## NBEAL2 – Neurobeachin-like protein 2, Homo sapiens (entries 1 to 205 of 410)

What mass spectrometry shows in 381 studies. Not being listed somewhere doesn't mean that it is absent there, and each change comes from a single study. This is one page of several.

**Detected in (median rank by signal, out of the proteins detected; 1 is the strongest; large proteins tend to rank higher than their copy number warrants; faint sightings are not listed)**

* organotypic epidermis; #410 of 6700 (1 study)
* low-density neutrophils; #300 of 3200 (1 study)
* blood platelets; #310 of 2600 (4 studies, 140 to 940)
* platelets; #400 of 3100 (7 studies, 340 to 1100)
* CD8+ T cell clones; #450 of 2800 (1 study)
* blood neutrophils; #610 of 3500 (10 studies, middle half 440 to 900)
* neutrophils; #690 of 3100 (4 studies, 290 to 1500)
* LS174T cells; #990 of 6000 (1 study)
* SKM-1 cells; #1000 of 6000 (1 study)
* monocytes (Homo sapiens with Zika virus); #700 of 2800 (1 study)
* patient-derived tumoroids; #1100 of 6600 (1 study)
* intestinal epithelial cell monolayers; #1000 of 5500 (1 study)
* SK-BR-3 cells; #1100 of 5600 (1 study)
* sputum; #750 of 2600 (1 study)
* NCI-H929 cells; #1400 of 8500 (1 study)
* kidney tubules; #1100 of 5000 (1 study)
* enteroids; #1200 of 6300 (1 study)
* pleura; #1200 of 5500 (1 study)
* JJN-3 cells; #1500 of 8400 (1 study)
* TEX cells; #1400 of 6800 (1 study)
* metastatic pancreatic ductal adenocarcinoma tumor; #1400 of 7000 (1 study)
* SK-MEL-2 cells; #1400 of 6600 (1 study)
* peripheral blood mononuclear cells; #1300 of 6100 (4 studies, 280 to 3500)
* lung; #1800 of 9800 (2 studies)
* U1 cells (Homo sapiens with Human immunodeficiency virus 1); #1500 of 6400 (1 study)
* esophagus; #1100 of 3800 (4 studies, 1000 to 2800)
* skin-derived mast cells; #1200 of 4100 (1 study)
* cultured breast cell line; #1600 of 6900 (1 study)
* LS180 cells; #2000 of 11000 (1 study)
* occipital artery; #1300 of 4200 (1 study)
* regulatory T cells; #1100 of 3100 (1 study)
* HEL92.1.7 cells; #1600 of 5800 (1 study)
* NUGC cells; #970 of 2200 (1 study)
* jejunal enteroids; #1700 of 6700 (1 study)
* KM12L4a cells; #1600 of 5600 (1 study)
* U937 cells; #1500 of 5400 (6 studies, 1300 to 2500)
* colon organoids; #1600 of 5400 (2 studies, 720 to 2400)
* bronchial epithelial cells (Homo sapiens with Severe acute respiratory syndrome coronavirus 2); #1600 of 5400 (1 study)
* bronchial epithelial cells (Homo sapiens with Severe acute respiratory syndrome-related coronavirus); #1600 of 5400 (1 study)
* activated CD4+ T cells; #1300 of 3400 (1 study)
* CD34+ hematopoietic stem/progenitor cells; #1800 of 7000 (1 study)
* T2 cells; #1500 of 4700 (1 study)
* blood; #1300 of 3400 (1 study)
* esophageal epithelium; #1100 of 2500 (1 study)
* OCI-AML5 cells; #1700 of 5900 (1 study)
* pancreatic stroma; #1700 of 5300 (1 study)
* bronchial epithelial cells; #1700 of 5500 (1 study)
* thrombus; #810 of 1200 (1 study)
* RS4;11 cells; #1800 of 5800 (1 study)
* intermediate monocytes; #1500 of 4100 (1 study)
* CD4+CCR6+ T cells; #1700 of 5000 (1 study)
* pancreatic tumor; #2200 of 8200 (2 studies, 1800 to 2500)
* NCI-H2030 cells; #1900 of 6200 (1 study)
* KG-1a cells; #1900 of 6000 (1 study)
* monocyte-derived macrophages; #1800 of 5000 (4 studies, 1200 to 2700)
* Ramos cells; #2000 of 6700 (2 studies, 1200 to 2800)
* monocytes; #1300 of 2900 (4 studies, 790 to 1400)
* skin organoid epidermis; #2100 of 7100 (1 study)
* SET-2 cells; #2000 of 5900 (1 study)
* urothelial cells (Homo sapiens with BK polyomavirus); #2200 of 7500 (1 study)
* NCI-H1568 cells; #2200 of 7200 (1 study)
* SW1463 cells; #2400 of 8600 (1 study)
* cultured cancer cells; #2400 of 8300 (1 study)
* conventional CD4+ T cells; #1400 of 3000 (1 study)
* low-grade serous ovarian cancer cells; #1500 of 3400 (1 study)
* HT-29 cells; #2400 of 8000 (4 studies, 1700 to 3500)
* 1321N1 cells; #2800 of 11000 (1 study)
* A549-ACE2 cells (Homo sapiens with Severe acute respiratory syndrome-related coronavirus); #2000 of 5700 (1 study)
* MCF7 and T47D cells; #2300 of 7400 (1 study)
* AML blasts; #2000 of 5800 (2 studies, 1800 to 2300)
* head and neck squamous cell carcinoma tumor; #2600 of 9200 (1 study)
* iPSC-derived microglia; #2200 of 6700 (2 studies, 2000 to 2400)
* PLB-985 cells; #2100 of 5900 (1 study)
* urothelial cells; #2300 of 7500 (1 study)
* gingival crevicular fluid (Homo sapiens with microbial community); #1400 of 2500 (1 study)
* A549 cells (Homo sapiens with Simian adenovirus Y25 with Severe acute respiratory syndrome coronavirus 2); #2200 of 6400 (1 study)
* KG-1 cells; #2200 of 6000 (1 study)
* OCI-Ly1 cells; #2500 of 7900 (1 study)
* EOL-1 cells; #2200 of 5900 (1 study)
* A549-ACE2 cells; #2200 of 5700 (1 study)
* OCI-AML2 cells; #1900 of 4400 (2 studies, 1500 to 2300)
* colon; #2000 of 4600 (4 studies, 1300 to 3000)
* SCaBER cells; #2100 of 5400 (1 study)
* epidermis; #1300 of 1900 (1 study)
* LS1034 cells; #2600 of 7900 (1 study)
* peripheral blood leukemia cells; #2200 of 5600 (3 studies, 2100 to 2600)
* KM12C cells; #2400 of 6800 (1 study)
* Calu-3 cells (Homo sapiens with Severe acute respiratory syndrome coronavirus 2); #2600 of 7400 (4 studies, 1100 to 3500)
* D283 Med cells; #2900 of 9600 (1 study)
* OCI-AML3 cells; #2000 of 4500 (2 studies, 1900 to 2100)
* NUGC-4 cells; #1500 of 2300 (1 study)
* CD4+ CAR-T cells; #2200 of 5100 (1 study)
* peripheral blood AML blasts; #2300 of 5500 (1 study)
* PL-21 cells; #2300 of 5700 (1 study)
* KBM-7 cells; #2700 of 7500 (1 study)
* NB4 cells; #2200 of 4900 (2 studies, 1800 to 2600)
* skeletal muscle; #2300 of 5100 (1 study)
* SD-1 cells; #2400 of 5700 (1 study)
* NALM-6 cells; #2900 of 8100 (1 study)
* bone marrow plasma cells; #2500 of 5900 (1 study)
* transplanted colon organoids; #2200 of 4700 (1 study)
* peripheral blood leukocytes; #2100 of 4100 (1 study)
* HL-60 cells; #2500 of 5800 (2 studies, 2200 to 2800)
* skin mast cells; #1800 of 2900 (1 study)
* KM12SM cells; #2700 of 6700 (1 study)
* choroid plexus organoids; #2700 of 6300 (1 study)
* colorectal cancer organoids; #2700 of 6300 (2 studies, 2300 to 3000)
* UPMM2 cells; #1800 of 3000 (1 study)
* 22Rv1 cells; #2700 of 6300 (4 studies, 1100 to 4500)
* adipose tissue mast cells; #1900 of 3000 (1 study)
* exocrine pancreas parenchyma; #2600 of 5900 (1 study)
* breast; #3000 of 7300 (1 study)
* hepatocyte-like cells; #2000 of 3300 (1 study)
* T cells; #2400 of 4400 (5 studies, 1800 to 2800)
* MM.1S cells; #2900 of 6400 (6 studies, 1000 to 3400)
* T-ALL cells; #3100 of 7500 (1 study)
* lung tumor; #2800 of 5900 (2 studies, 2500 to 3100)
* hepatic progenitor cells; #2100 of 3400 (1 study)
* SU.86.86 cells; #3200 of 7900 (1 study)
* SEM cells; #3300 of 8100 (1 study)
* HT-1080 cells; #2900 of 6200 (2 studies, 2700 to 3100)
* HPAC cells; #2900 of 6100 (1 study)
* bronchoalveolar lavage fluid; #2500 of 4600 (1 study)
* breast tumor; #3000 of 6700 (1 study)
* pelvis; #2800 of 5400 (1 study)
* MCF-7 cells; #3100 of 6900 (15 studies, middle half 2600 to 3900)
* T47D cells; #2900 of 5900 (3 studies, 1700 to 3200)
* MDA-MB-468 cells; #3100 of 6700 (3 studies, 2900 to 4000)
* skin; #2500 of 4400 (2 studies, 1800 to 3200)
* prostate cancer organoids; #3200 of 7100 (1 study)
* vertebra bone marrow; #2800 of 5400 (1 study)
* lymphoma cell lines; #3700 of 9100 (1 study)
* renal proximal tubular epithelial cells (Homo sapiens with BK polyomavirus); #3300 of 7500 (1 study)
* temporal artery; #2500 of 4200 (1 study)
* UT-7 cells; #3000 of 5900 (1 study)
* OE33 cells; #2900 of 5500 (1 study)
* ML-2 cells; #3000 of 5800 (1 study)
* renal proximal tubular epithelial cells; #3400 of 7500 (1 study)
* K562 cells; #3200 of 7000 (15 studies, middle half 2600 to 4400)
* CD8+ CAR-T cells; #3100 of 6400 (1 study)
* liver sinusoidal endothelial cells; #3200 of 6800 (1 study)
* mammary xenograft tumor (Homo sapiens with Mus musculus); #3500 of 8100 (1 study)
* macrophages; #2400 of 3900 (1 study)
* tumor; #3100 of 6200 (1 study)
* Calu-3 cells; #3400 of 7400 (2 studies, 3300 to 3500)
* memory T cells; #2900 of 5500 (1 study)
* mature monocyte-derived dendritic cells (Homo sapiens with human herpesvirus 2); #2500 of 3800 (1 study)
* THP-1 macrophages (Homo sapiens with Vaccinia virus); #3400 of 7200 (1 study)
* MM6 cells; #3100 of 5900 (1 study)
* Mono-Mac-6 cells; #3100 of 6000 (1 study)
* A549-ACE2 cells (Homo sapiens with Severe acute respiratory syndrome coronavirus 2); #3100 of 6000 (2 studies, 1900 to 4300)
* induced regulatory T cells; #2400 of 3500 (1 study)
* embryoid bodies; #3900 of 9500 (1 study)
* Caco-2 cells; #3400 of 7100 (2 studies, 3100 to 3700)
* RC-K8 cells; #3600 of 7800 (1 study)
* colorectal tumor; #3200 of 6100 (3 studies, 2800 to 4100)
* intestinal organoid monolayers (Homo sapiens with microbial community); #3200 of 6300 (1 study)
* Jurkat cells; #3500 of 7500 (9 studies, middle half 3000 to 3800)
* colon mucosa; #2900 of 4900 (1 study)
* vertebra; #3100 of 5700 (1 study)
* monocyte-derived mature dendritic cells (Homo sapiens with Human alphaherpesvirus 1); #2500 of 3900 (1 study)
* ME-1 cells; #3100 of 5800 (1 study)
* AML cells; #3200 of 6000 (3 studies, 3000 to 4100)
* kidney; #2800 of 4600 (2 studies, 1400 to 4200)
* THP-1 macrophages; #3500 of 7100 (1 study)
* THP-1 cells; #3200 of 6100 (6 studies, 830 to 4000)
* colon goblet cells; #3400 of 6800 (1 study)
* epidermis of skin equivalent; #2500 of 3700 (1 study)
* PSN1 cells; #3900 of 8900 (1 study)
* placenta barrier model; #3500 of 7000 (1 study)
* umbilical vein endothelial cells; #3300 of 6200 (2 studies, 2500 to 4000)
* MDA-MB-231-LM2 cells; #3100 of 5600 (1 study)
* VCaP cells; #3500 of 7100 (1 study)
* HEK293 cells; #3900 of 8700 (7 studies, 1600 to 5700)
* pancreatic stellate cells; #2700 of 4200 (1 study)
* monocyte-derived mature dendritic cells; #2600 of 3900 (1 study)
* A549 cells (Homo sapiens with Influenza B virus); #3100 of 5300 (1 study)
* AsPC-1 cells; #3500 of 6700 (1 study)
* endothelial colony forming cells; #3900 of 8300 (1 study)
* monocyte-derived mature dendritic cells (Homo sapiens with Human alphaherpesvirus 2); #2600 of 3800 (1 study)
* mature monocyte-derived dendritic cells; #2600 of 3800 (1 study)
* U2OS cells; #3600 of 7000 (8 studies, middle half 3300 to 3900)
* pelvis bone marrow; #3200 of 5500 (1 study)
* iPSC-derived macrophages; #3500 of 6400 (2 studies, 2400 to 4500)
* OKF6/TERT1 cells; #2800 of 4100 (1 study)
* prostate cancer cells; #4300 of 9600 (1 study)
* HEL cells; #3200 of 5500 (1 study)
* NCI-H292 cells; #3400 of 6000 (1 study)
* EGI-1 cells; #3300 of 5800 (1 study)
* colorectal adenoma; #3200 of 5200 (2 studies, 2900 to 3400)
* stem cell-derived islets; #3000 of 4700 (1 study)
* liver metastasis; #3700 of 7000 (1 study)
* GP2d cells; #3500 of 6200 (1 study)
* melanoma; #3800 of 7300 (1 study)
* KM12 cells; #3600 of 6700 (1 study)
* brain microvascular endothelial cells; #3600 of 6500 (2 studies, 3300 to 3800)
* SK-MEL-28 cells; #4600 of 11000 (1 study)
* pancreatic duct-like organoids; #3200 of 5200 (2 studies, 2600 to 3900)
* Kasumi-1 cells; #3200 of 5200 (2 studies, 3000 to 3500)
* MOLM-13 cells; #4000 of 7600 (2 studies, 2800 to 5100)
* BT-474 cells; #3600 of 6100 (3 studies, 2100 to 4100)
* MEG-01 cells; #3900 of 7300 (2 studies, 3100 to 4800)
* DLD-1 cells; #4400 of 8900 (3 studies, 3000 to 6100)
* Caco-2 cells (Homo sapiens with Severe acute respiratory syndrome coronavirus 2); #3400 of 5200 (3 studies, 2700 to 3600)
* leukemic stem/progenitor cells; #4200 of 7800 (1 study)